== Pbrm1 (Protein polybromo-1) in Mus musculus ==

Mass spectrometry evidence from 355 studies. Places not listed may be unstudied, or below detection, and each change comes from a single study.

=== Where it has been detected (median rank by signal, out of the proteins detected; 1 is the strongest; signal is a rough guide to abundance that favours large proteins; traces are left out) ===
• primary neurons; #250 of 9200 (1 study)
• Th17 cells; #280 of 6000 (1 study)
• MH22a cells; #440 of 6300 (1 study)
• NSC-34 cells; #500 of 6300 (1 study)
• ML-1 cells; #530 of 7000 (1 study)
• immortalized macrophages; #460 of 4900 (1 study)
• lymph node T cells; #620 of 7000 (1 study)
• B16 cells; #620 of 5600 (1 study)
• embryo head; #730 of 7400 (1 study)
• colon epithelium (Mus musculus with Citrobacter rodentium); #690 of 6300 (1 study)
• LLC cells; #720 of 5500 (1 study)
• bone marrow pro/pre-B cells; #670 of 4200 (1 study)
• blood progenitor cells; #1000 of 8300 (1 study)
• anterior presomitic mesoderm; #1100 of 7500 (1 study)
• somites; #1100 of 7500 (1 study)
• retinal progenitor cells; #880 of 4700 (1 study)
• N9 microglia; #1000 of 6300 (1 study)
• spinal cord stem cell cultures; #920 of 4900 (1 study)
• cortical neurons (Mus musculus with West Nile virus); #930 of 4800 (1 study)
• induced regulatory T cells; #850 of 3800 (1 study)
• T cells; #1100 of 6100 (3 studies, 450 to 2400)
• Th2 cells; #1200 of 7200 (2 studies, 1100 to 1400)
• neocortex; #1000 of 5100 (1 study)
• posterior presomitic mesoderm; #1300 of 7400 (1 study)
• spinal cord neural stem cells; #1100 of 5400 (1 study)
• spleen B cells; #1200 of 5900 (2 studies, 1100 to 1200)
• E0771 cells; #1200 of 6000 (1 study)
• round spermatids; #1300 of 7000 (1 study)
• spermatogonia; #1200 of 5900 (2 studies, 1100 to 1300)
• colon epithelial cells; #1300 of 6800 (3 studies, 640 to 2400)
• MutuDC cells; #1400 of 6400 (1 study)
• fibroblasts; #1300 of 6400 (2 studies, 1200 to 1500)
• preMegE bone marrow progenitors; #1100 of 4200 (1 study)
• preCFU-E bone marrow progenitors; #1100 of 4400 (1 study)
• head; #1300 of 5800 (1 study)
• AML cells; #1400 of 5600 (1 study)
• Neuro-2a cells; #1500 of 6900 (3 studies, 1500 to 1900)
• cortical astrocytes; #1500 of 6500 (1 study)
• glomeruli; #1900 of 9700 (1 study)
• cortical GFP-negative cells; #1200 of 3900 (2 studies, 810 to 1600)
• Hepa 1-6 cells; #1700 of 7800 (1 study)
• orthotopic ovarian tumor; #600 of 930 (1 study)
• alveolar type 2 cells; #1200 of 3700 (1 study)
• embryo; #1500 of 5700 (1 study)
• neural retina; #1600 of 6200 (2 studies, 1500 to 1700)
• activated B cells; #1800 of 7800 (2 studies, 1600 to 1900)
• B cells; #1600 of 6000 (3 studies, 410 to 1600)
• thymus; #1800 of 7900 (2 studies, 1700 to 2000)
• bone marrow inflammatory monocytes; #1700 of 6700 (1 study)
• naive CD4+ T cells; #1400 of 4200 (2 studies, 1200 to 1500)
• spinal cord macrophages; #2000 of 8400 (1 study)
• cytotoxic T cells; #1800 of 6600 (5 studies, 1500 to 2400)
• CD4+ T cells; #1800 of 7100 (7 studies, 430 to 2700)
• lung adenocarcinoma cells; #1700 of 5500 (1 study)
• T-cell blasts; #1400 of 4100 (1 study)
• hepatoma cells; #2100 of 8600 (1 study)
• mesangial cells; #1400 of 3500 (1 study)
• J774A.1 cells; #1800 of 5900 (1 study)
• lineage-negative bone marrow cells; #1500 of 4000 (1 study)
• cardiac outflow tract; #1900 of 6200 (1 study)
• leukemia stem cells; #1900 of 6100 (2 studies, 1000 to 2700)
• inhibitory forebrain neurons; #1500 of 3800 (1 study)
• forebrain; #2200 of 7600 (1 study)
• forearm bone; #2000 of 6400 (1 study)
• femur; #2000 of 6200 (1 study)
• MEF cells; #1800 of 5100 (1 study)
• cortical neurons; #1900 of 5800 (6 studies, 850 to 4200)
• neural stem cells; #1600 of 4000 (3 studies, 1300 to 4800)
• Y1 cells; #1500 of 3400 (1 study)
• pelvis; #2000 of 6100 (1 study)
• spleen; #2300 of 7800 (8 studies, middle half 1700 to 3400)
• podocytes; #1900 of 5500 (2 studies, 1600 to 2300)
• glomerular endothelial cells; #1700 of 4000 (1 study)
• Ba/F3 cells; #1900 of 5300 (2 studies, 1700 to 2100)
• lung tumor; #1900 of 5000 (2 studies, 810 to 2900)
• γδT17 cells; #2100 of 6100 (1 study)
• tail tendon; #1300 of 2300 (1 study)
• naive CD8+ T cells; #1900 of 4700 (2 studies, 1600 to 2100)
• blood myeloid cells; #2100 of 6000 (1 study)
• activated CD4+ T cells; #1900 of 4600 (2 studies, 1700 to 2000)
• spermatocytes; #2300 of 7000 (1 study)
• LM3 cells; #2100 of 5800 (1 study)
• activated splenocytes; #2000 of 5000 (1 study)
• muscle stem cells; #2100 of 5900 (2 studies, 2100 to 2200)
• testis; #2500 of 7800 (4 studies, 1500 to 4700)
• natural killer cells; #1900 of 4600 (1 study)
• bone marrow monocytes; #1800 of 4100 (1 study)
• primary myoblasts; #2000 of 5000 (2 studies, 1600 to 2400)
• embryonic stem cells; #2000 of 5000 (21 studies, middle half 1600 to 2600)
• mast cells; #2300 of 6600 (1 study)
• hematopoietic progenitor cells; #2300 of 6600 (1 study)
• lung fibroblasts; #2400 of 7100 (1 study)
• pre-B cells; #1600 of 3000 (2 studies, 1400 to 1800)
• small intestine; #2400 of 6900 (1 study)
• intestinal organoids; #2200 of 5300 (2 studies, 1800 to 2600)
• bone marrow neutrophils; #1900 of 4000 (3 studies, 1600 to 2200)
• blood basophils; #1800 of 3700 (1 study)
• pluripotent stem cells; #2500 of 7000 (1 study)
• kidney; #2400 of 6500 (6 studies, 1700 to 5500)
• microglia; #2500 of 6700 (6 studies, 1200 to 4100)
• bone marrow; #2400 of 6200 (3 studies, 1500 to 2600)
• AML12 cells; #2300 of 5800 (2 studies, 1800 to 2900)
• BV-2 cells; #2400 of 6200 (3 studies, 2400 to 4400)
• cerebellum; #2500 of 6700 (4 studies, 2200 to 4000)
• BMA3.1A7 cells; #2300 of 5500 (1 study)
• gastruloids; #2200 of 5000 (1 study)
• Hoxb8-FL cells; #1600 of 2600 (1 study)
• neuroblastoma tumor; #2900 of 8200 (2 studies, 2000 to 3700)
• CD8+ T cells; #2600 of 6700 (11 studies, middle half 2000 to 2700)
• ovary; #2600 of 6900 (2 studies, 1700 to 3600)
• forebrain excitatory neurons; #2200 of 4700 (1 study)
• cerebral microvessels; #1500 of 2300 (1 study)
• calvaria; #2200 of 4600 (1 study)
• preosteoclasts; #2400 of 5600 (1 study)
• small intestine epithelium; #2300 of 4900 (1 study)
• macrophages; #2400 of 5500 (2 studies, 2100 to 2700)
• B16-F10 cells; #2800 of 7400 (1 study)
• lung neutrophils; #2100 of 4000 (2 studies, 2000 to 2200)
• peritoneal mast cells; #2300 of 4700 (1 study)
• RAW264.7 cells; #2400 of 5300 (3 studies, 1500 to 2600)
• NIH-3T3 cells; #2500 of 5700 (5 studies, 1900 to 2600)
• Pfa1 embryonic fibroblasts; #1800 of 2800 (1 study)
• cancer-associated fibroblasts; #2600 of 5500 (1 study)
• GT1-7 cells; #2200 of 4200 (1 study)
• MIN6 cells; #3200 of 8300 (1 study)
• brain; #3000 of 7400 (9 studies, middle half 2700 to 3500)
• lung; #2800 of 6400 (12 studies, middle half 1700 to 3900)
• embryonic fibroblasts; #2800 of 6400 (19 studies, middle half 2100 to 3000)
• intestinal crypts; #2100 of 3800 (2 studies, 1600 to 2700)
• CGR8 cells; #2700 of 6000 (1 study)
• iKras PDAC cells; #2500 of 5100 (1 study)
• liver sinusoidal endothelial cells; #2900 of 6500 (1 study)
• skin fibroblasts; #2600 of 5400 (1 study)
• retina; #2400 of 4600 (8 studies, middle half 1700 to 2800)
• immortalized bone marrow-derived macrophages; #2700 of 5700 (2 studies, 2400 to 3000)
• mIMCD-3 cells; #2600 of 5100 (2 studies, 1400 to 3800)
• C2C12 cells; #2800 of 6100 (2 studies, 2500 to 3200)
• bEnd.3 cells; #2700 of 5600 (1 study)
• kidney glomerulus; #3400 of 8800 (1 study)
• cardiomyocytes; #2700 of 5500 (1 study)
• alveolar macrophages; #2300 of 4000 (1 study)
• intestine; #3300 of 7600 (3 studies, 2600 to 4400)
• pancreatic islets; #3400 of 8400 (3 studies, 3000 to 4100)
• granulosa cells; #2100 of 3200 (1 study)
• CLU177 cells; #2400 of 4100 (1 study)
• ileum; #3000 of 6100 (1 study)
• kidney medullary cells; #2500 of 4200 (1 study)
• IMG microglial cells; #3400 of 7700 (2 studies, 2500 to 4300)
• intestinal epithelial cells; #3300 of 7300 (1 study)
• peritoneal exudate cells; #2700 of 4700 (1 study)
• embryonic cerebral cortex; #3100 of 6200 (2 studies)
• pancreatic cancer cells; #3300 of 7100 (1 study)
• distal colon; #3100 of 6000 (1 study)
• bone marrow-derived macrophages; #3200 of 6300 (5 studies, 1300 to 4200)
• osteoclasts; #2400 of 3500 (1 study)
• astrocytes; #3400 of 6800 (2 studies, 2500 to 4200)
• heart; #3100 of 5700 (4 studies, 2200 to 4200)
• striatum; #3600 of 7700 (2 studies, 3100 to 4100)
• cortical cultures (Mus musculus with Human alphaherpesvirus 1); #2700 of 4100 (1 study)
• gastric epithelial cells; #2800 of 4400 (1 study)
• proximal colon; #3300 of 5900 (1 study)
• brain endothelial cells; #3400 of 6400 (2 studies, 2800 to 4000)
• cortical cultures; #2800 of 4200 (1 study)
• Hoxb8 progenitor cells; #3000 of 4800 (1 study)
• liver; #3400 of 6200 (20 studies, middle half 2800 to 3600)
• pancreatic epithelial cells; #3200 of 5400 (1 study)
• Hoxb8-derived neutrophils; #2700 of 3900 (1 study)
• tenocytes; #3400 of 6200 (1 study)
• glomerulus; #3400 of 6200 (4 studies, 2600 to 4100)
• paw skin; #3700 of 6900 (2 studies, 3700 to 3800)
• marginal zone B cells; #3100 of 4900 (1 study)
• splenic marginal zone B cells; #3100 of 4900 (1 study)
• hippocampus; #3600 of 6500 (7 studies, 1700 to 4700)
• hippocampal neurons; #4000 of 8000 (1 study)
• hepatocytes; #3800 of 7100 (2 studies, 3200 to 4400)
• diaphragm; #3500 of 6100 (1 study)
• small cell lung cancer cells; #3500 of 5700 (1 study)
• colon (Mus musculus with Citrobacter rodentium); #3200 of 4700 (1 study)
• Paneth cells (Mus musculus with Salmonella enterica); #3200 of 4600 (1 study)
• thoracic aorta; #4200 of 7900 (1 study)
• Paneth cells; #3200 of 4600 (1 study)
• skeletal muscle; #3900 of 6500 (3 studies, 2100 to 5400)
• thalamus; #4500 of 8800 (1 study)
• splenic red pulp macrophages; #3900 of 6400 (1 study)
• colon; #4600 of 8800 (3 studies, 4500 to 4600)
• peritoneal macrophages; #4200 of 6800 (1 study)
• gonadal adipose tissue; #4100 of 6400 (1 study)
• stomach; #4600 of 7700 (3 studies, 2900 to 5300)
• pancreas; #4700 of 7900 (1 study)
• mini-oocytes; #4200 of 6000 (1 study)
• dorsal root ganglion; #5100 of 8800 (2 studies, 4300 to 5900)
• large intestine; #4700 of 7300 (1 study)
• gonadal white adipocytes; #4900 of 7600 (1 study)
• kidney tubules; #4500 of 6600 (1 study)
• cultured microglia; #4800 of 7000 (1 study)
• visceral adipose tissue; #5800 of 8700 (1 study)
• subcutaneous adipose tissue; #5800 of 8700 (1 study)

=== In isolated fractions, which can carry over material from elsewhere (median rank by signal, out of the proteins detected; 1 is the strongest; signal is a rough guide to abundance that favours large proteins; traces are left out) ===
• forebrain excitatory neurons, nucleus; #140 of 2100 (1 study)
• brain, pericentric heterochromatin; #210 of 2800 (1 study)
• liver, pericentric heterochromatin; #190 of 2100 (1 study)
• early differentiated embryonic stem cells, chromatin; #370 of 4200 (1 study)
• epiblast stem cells, chromatin; #420 of 4000 (1 study)
• C2C12 cells, nucleus; #570 of 5800 (1 study)
• pluripotent stem cells, chromatin; #660 of 5600 (1 study)
• embryonic stem cells, chromatin; #540 of 3500 (5 studies, 330 to 900)
• embryonic stem cells, nuclear extract; #540 of 3200 (2 studies, 420 to 660)
• embryonic fibroblasts, chromatin gradient fraction 2; #540 of 1900 (1 study)
• pancreas, soluble fraction; #800 of 4000 (1 study)
• retina photoreceptor segments, photoreceptor segments; #760 of 3000 (1 study)
• cerebral cortex, synaptoneurosomes; #1500 of 8600 (1 study)
• embryonic stem cells, nucleus; #1200 of 4200 (3 studies, 170 to 1600)
• bone marrow, cytoplasm; #1800 of 7300 (1 study)
• bone marrow, membranes; #2400 of 8500 (1 study)

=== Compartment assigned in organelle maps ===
• nucleus, including nuclear pore complex; cortical neurons
• nuclear chromatin; E14TG2a cells
• chromatin; E14TG2a cells

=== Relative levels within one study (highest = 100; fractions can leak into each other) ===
• brain pericentric heterochromatin 100, liver pericentric heterochromatin 84, liver nucleus 1, brain nucleus 1
• microglia 100, BV-2 cells 25, cultured microglia 14
• bone marrow 100, spleen 70, small intestine 61, lung 58, down to liver 39
• fractions of neural stem cells: nucleus 100, whole 13, cytosol 3
• cerebellum 100, olfactory bulb 72, septum 48, tectum 47, down to hippocampus 41

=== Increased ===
• 72 h of epiblast-like cell induction vs untreated — mouse embryonic stem cells (E14TG2a) differentiated towards epiblast-like cells — 1.5-fold (n=4)
• 120 h vs 0 h — mouse embryonic stem cell-derived gastruloids — 1.5-fold (n=3)
• young plasma sEV injection vs PBS injection — kidney of 21-month-old male C57BL/6J mice — 2.3-fold (n=4)
• zygotene vs leptotene spermatocytes — sorted male germ cells from mouse testis — 2.3-fold (n=3)
• early pachytene vs zygotene spermatocytes — sorted male germ cells from mouse testis — 1.5-fold (n=3)

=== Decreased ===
• Compound 27 Elovl1 inhibitor (7 days) vs vehicle — membrane fraction of bone marrow cells from INR leukemic mice co-cultured with bone marrow endothelial cells — 1.6-fold (n=3)
• 4 weeks vs 1 week of age — brain of C57BL/6J mice — 1.9-fold (n=9)
• day 3 vs day 0 of reprogramming, CYLD-deficient — mouse embryonic fibroblasts and early iPSC colonies during reprogramming with Yamanaka factors — 2.1-fold (n=3)
• 4 weeks vs 1 week of age — kidney of C57BL/6J mice — 2.2-fold (n=10)
• Neisseria OMVs (50 µg/mL, 24 h) vs PBS — mouse macrophages in culture — 5.1-fold (n=3)
• postnatal day 5 vs day 2 — oocytes isolated from mouse ovaries — 2.5-fold (n=6)
• ERK inhibitor (24 h) vs DMSO — primary myoblasts isolated from mouse gastrocnemius muscle and expanded in culture — 2-fold (n=3)
• rod-specific Vhl knockout vs control — photoreceptor segments of retinas from 2.5-month-old mice — 2.6-fold (n=6)
• 4 weeks vs 1 week of age — spleen of C57BL/6J mice — 1.5-fold (n=10)

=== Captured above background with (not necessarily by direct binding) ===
• KLF5 antibody pull-down vs IgG control — anti-KLF5 and control IgG immunoprecipitations from mouse E14 embryonic stem cells — quantified only in ESC KLF5 (n=3)
• BMAL1 pull-down vs IgG control, ZT7 — chromatin immunoprecipitates from formaldehyde-crosslinked lung of C57BL/6N mice — 5.8-fold (n=3)
• Foxl2 ChIP-SICAP vs no-antibody control — ovaries of adult mice, chromatin pull-downs — quantified only in Foxl2 ChIP (n=2)
• FLAG-Trnp1 pull-down vs untagged Trnp1 control — anti-FLAG pull-downs from nuclear extracts of mouse P19 cells expressing Trnp1 — 2.6-fold (n=3)
• KLF5 antibody pull-down vs IgG control — anti-KLF5 and control IgG immunoprecipitations from mouse trophoblast stem cells — quantified only in TSC KLF5 (n=3)

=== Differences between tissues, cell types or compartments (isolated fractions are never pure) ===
• pericentric heterochromatin vs whole nuclei, brain — Mus musculus brain — 140-fold higher (n=3)
• isolated brain endothelial cells vs full brain tissue — Mus musculus — 8.3-fold higher (n=4)
• cerebellum vs frontal cortex — Mus musculus — 2.2-fold higher (n=8)
• GFP-positive interneurons vs GFP-negative cells, both from sham mice — Mus musculus — 3.4-fold higher (n=6)
• dorsal spinal cord vs dorsal root ganglia — Mus musculus — 2.7-fold lower (n=6)
• villi vs crypts, both pair-fed — Mus musculus — 2-fold lower (n=7)
• pericentric heterochromatin vs whole nuclei, liver — Mus musculus liver — 46-fold higher (n=3)
• lung vs liver, ZT10 — Mus musculus nuclear extract — 2-fold higher (n=3)
• nucleus vs whole cell input — mouse neural stem cells — 7.8-fold higher (n=4)
• nucleus vs cytosol — mouse neural stem cells — 33-fold higher (n=4)
• outer nuclear layer vs photoreceptor segments, in control mice — Mus musculus — 2.4-fold lower (n=6)
• TIS vs parental cell lysate — Mus musculus T-cell blasts — 12-fold lower (n=3)
• exosomes vs parental cell lysate — Mus musculus T-cell blasts — 20-fold lower (n=3)
• exosomes vs parental cell lysate — Mus musculus T-cell blasts — 3.5-fold lower (n=3)

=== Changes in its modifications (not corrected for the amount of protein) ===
• S10 phosphorylation (Q8BSQ9): TNF vs untreated, both unstimulated — mouse 3T3-L1 adipocytes differentiated in culture — 1.9-fold lower (n=4)
• S10 phosphorylation (Q8BSQ9): ruxolitinib and EPO vs EPO alone, wild-type JAK2 — mouse Ba/F3 pro-B cells expressing JAK2 — 1.6-fold higher (n=4)
• S10 phosphorylation (Q8BSQ9): quizartinib (24 h) vs untreated — mouse Ba/F3 cells expressing FLT3-ITD with the insertion in the juxtamembrane domain — 2-fold higher (n=4)
• S13 phosphorylation (Q8BSQ9): EPO vs untreated, wild-type JAK2 — mouse Ba/F3 pro-B cells expressing JAK2 — 20-fold higher (n=4)
• S13 phosphorylation (Q8BSQ9): 30 min of epiblast-like cell induction vs untreated — mouse embryonic stem cells (E14TG2a) differentiated towards epiblast-like cells — quantified only in 30 min (n=4)
• S13 phosphorylation (Q8BSQ9): 6 h of epiblast-like cell induction vs untreated — mouse embryonic stem cells (E14TG2a) differentiated towards epiblast-like cells — quantified only in 6 h (n=4)
• S14 phosphorylation (Q8BSQ9): EPO vs untreated, wild-type JAK2 — mouse Ba/F3 pro-B cells expressing JAK2 — 11-fold lower (n=4)
• S16 phosphorylation (Q8BSQ9): insulin (100 nM, 10 min) vs no insulin, in dexamethasone-treated cells — mouse 3T3-L1 adipocytes differentiated in culture — 1.8-fold lower (n=4)
• S16 phosphorylation (Q8BSQ9): chronic insulin vs untreated, both insulin-stimulated — mouse 3T3-L1 adipocytes differentiated in culture — 2.8-fold lower (n=4)
• S16 phosphorylation (Q8BSQ9): TNF vs untreated, both insulin-stimulated — mouse 3T3-L1 adipocytes differentiated in culture — 3.9-fold lower (n=4)
• S353 phosphorylation (Q8BSQ9): chronic insulin vs untreated, both insulin-stimulated — mouse 3T3-L1 adipocytes differentiated in culture — 7-fold lower (n=4)
• S353 and/or S355 phosphorylation (Q8BSQ9): JAK2 V617F vs wild-type JAK2, both untreated — mouse Ba/F3 pro-B cells expressing JAK2 — 2.6-fold higher (n=4)
• S355 phosphorylation (Q8BSQ9): quizartinib (24 h) vs untreated — mouse Ba/F3 cells expressing FLT3-ITD with the insertion in the juxtamembrane domain — 1.9-fold higher (n=4)
• S39 phosphorylation (Q8BSQ9): insulin stimulation vs no insulin, both untreated — 3T3-L1 adipocytes differentiated in culture from fibroblasts — 3.5-fold higher (n=4)
• S39 phosphorylation (Q8BSQ9): insulin (100 nM, 10 min) vs no insulin, in control cells — mouse 3T3-L1 adipocytes differentiated in culture — 3.2-fold higher (n=6)
• S39 phosphorylation (Q8BSQ9): insulin (100 nM, 10 min) vs no insulin, in dexamethasone-treated cells — mouse 3T3-L1 adipocytes differentiated in culture — 1.9-fold higher (n=4)
• S39 phosphorylation (Q8BSQ9): insulin (100 nM, 10 min) vs no insulin, in MPQ-treated cells — mouse 3T3-L1 adipocytes differentiated in culture — 3.9-fold higher (n=4)
• S39 phosphorylation (Q8BSQ9): insulin (100 nM, 10 min) vs no insulin, in antimycin A-treated cells — mouse 3T3-L1 adipocytes differentiated in culture — 2.1-fold higher (n=4); this study has 2 more such comparisons
• S39 phosphorylation (Q8BSQ9): HBSS starvation (1 h) vs fed DMEM, in ULK1-re-expressing cells — ULK1/ULK2 double knockout mouse embryonic fibroblasts — 2.1-fold lower (n=5)
• S39 phosphorylation (Q8BSQ9): 32 °C vs 37 °C, both in 350 mOsm/l medium — quiescent primary lung fibroblasts from mice, grown to confluence in culture — 1.4-fold lower (n=2)
• S505 phosphorylation (Q8BSQ9): EPO vs untreated, wild-type JAK2 — mouse Ba/F3 pro-B cells expressing JAK2 — 1.9-fold higher (n=4)
• S505 phosphorylation (Q8BSQ9): ruxolitinib and EPO vs EPO alone, wild-type JAK2 — mouse Ba/F3 pro-B cells expressing JAK2 — quantified only in WT EPO (n=4)
• S505 phosphorylation (Q8BSQ9): 72 h of epiblast-like cell induction vs untreated — mouse embryonic stem cells (E14TG2a) differentiated towards epiblast-like cells — 3.2-fold higher (n=4)
• S636 phosphorylation (Q8BSQ9): HBSS starvation (1 h) vs fed DMEM, in ULK1-re-expressing cells — ULK1/ULK2 double knockout mouse embryonic fibroblasts — 2-fold lower (n=5)
• S636 phosphorylation (Q8BSQ9): cisplatin (5 µM, 4 h) vs untreated — mouse embryonic stem cells grown in SILAC medium — 1.5-fold lower (n=6)
• S636 phosphorylation (Q8BSQ9): etoposide (0.5 µM, 4 h) vs untreated — mouse embryonic stem cells grown in SILAC medium — 2.5-fold lower (n=2)
• S648 phosphorylation (Q8BSQ9): JAK2 V617F vs wild-type JAK2, both untreated — mouse Ba/F3 pro-B cells expressing JAK2 — quantified only in V617F untreated (n=4)
• S948 phosphorylation (Q8BSQ9): insulin stimulation vs no insulin, both untreated — 3T3-L1 adipocytes differentiated in culture from fibroblasts — quantified only in control insulin (n=4)
• S948 phosphorylation (Q8BSQ9): insulin (100 nM, 10 min) vs no insulin, in control cells — mouse 3T3-L1 adipocytes differentiated in culture — quantified only in control insulin (n=6)
• S948 phosphorylation (Q8BSQ9): insulin (100 nM, 10 min) vs no insulin, in MPQ-treated cells — mouse 3T3-L1 adipocytes differentiated in culture — quantified only in MPQ insulin (n=4)
• S948 phosphorylation (Q8BSQ9): TNF vs untreated, both insulin-stimulated — mouse 3T3-L1 adipocytes differentiated in culture — 2.6-fold lower (n=4)
• S948 phosphorylation (Q8BSQ9): EPO vs untreated, wild-type JAK2 — mouse Ba/F3 pro-B cells expressing JAK2 — 3.7-fold higher (n=4)
• S948 phosphorylation (Q8BSQ9): ruxolitinib and EPO vs EPO alone, wild-type JAK2 — mouse Ba/F3 pro-B cells expressing JAK2 — 4.7-fold lower (n=4)
• S948 phosphorylation (Q8BSQ9): etoposide (0.5 µM, 4 h) vs untreated — mouse embryonic stem cells grown in SILAC medium — 3.3-fold higher (n=2)
• S948 phosphorylation (Q8BSQ9): high KCl (56 mM, 5 min) vs low KCl (5.6 mM, 5 min) — cultured hippocampal neurons from mouse embryos (DIV21) — 1.8-fold higher (n=4)
• S948 phosphorylation (Q8BSQ9): 32 °C vs 37 °C, both in 350 mOsm/l medium — quiescent primary lung fibroblasts from mice, grown to confluence in culture — 1.7-fold lower (n=2)
• S948 phosphorylation (Q8BSQ9): acetylcholine (30 min) vs untreated — isolated pancreatic islets of mice — 1.7-fold higher (n=3)
• S987 phosphorylation (Q8BSQ9): 32 °C vs 37 °C, both in 350 mOsm/l medium — quiescent primary lung fibroblasts from mice, grown to confluence in culture — 1.5-fold lower (n=2)
• T504 phosphorylation (Q8BSQ9): 32 °C vs 37 °C, both in 350 mOsm/l medium — quiescent primary lung fibroblasts from mice, grown to confluence in culture — 1.8-fold higher (n=2)
• Y696 and/or Y697 and/or T699 phosphorylation (Q8BSQ9): hepatocyte Lkb1 knockout vs wild type, fasted — liver of adult male fasted mice with inducible hepatocyte-specific Lkb1 deletion or Cre-negative Lkb1 flox littermate controls — quantified only in WT fasted (n=4)